## SERPIND1 – SERPIN domain-containing protein in Cavia porcellus

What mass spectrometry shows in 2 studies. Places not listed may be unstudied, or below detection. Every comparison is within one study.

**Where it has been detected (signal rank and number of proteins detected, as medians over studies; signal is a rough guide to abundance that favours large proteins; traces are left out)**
  sclera	#560 of 6100 (1 study)
  choroid	#710 of 6700 (1 study)

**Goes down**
  aortic constriction plus isoproterenol heart failure vs sham control — left ventricle free wall of guinea pig hearts — 1.4-fold (n=4)